## Cavia porcellus PCBP1 (Uncharacterized protein)

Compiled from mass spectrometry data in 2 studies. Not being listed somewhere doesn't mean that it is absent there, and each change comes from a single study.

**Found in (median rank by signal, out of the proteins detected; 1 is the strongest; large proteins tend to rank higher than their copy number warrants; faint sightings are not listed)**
- retina — no. 180 of 6600 (1 study)
- sclera — no. 320 of 6100 (1 study)
- choroid — no. 600 of 6700 (1 study)
- cochlea — no. 420 of 1300 (1 study)